# GSK3B (Glycogen synthase kinase 3 beta) in Chlorocebus sabaeus

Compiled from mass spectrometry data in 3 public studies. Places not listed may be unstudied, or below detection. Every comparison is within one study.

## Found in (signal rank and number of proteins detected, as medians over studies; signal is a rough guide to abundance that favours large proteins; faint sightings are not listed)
• COS-7 cells | no. 3200 of 7900 (1 study)
• Vero E6 cells (Chlorocebus sabaeus with Severe acute respiratory syndrome coronavirus 2) | no. 3100 of 5300 (2 studies, 2500 to 3700)
• Vero E6 cells | no. 3900 of 6100 (1 study)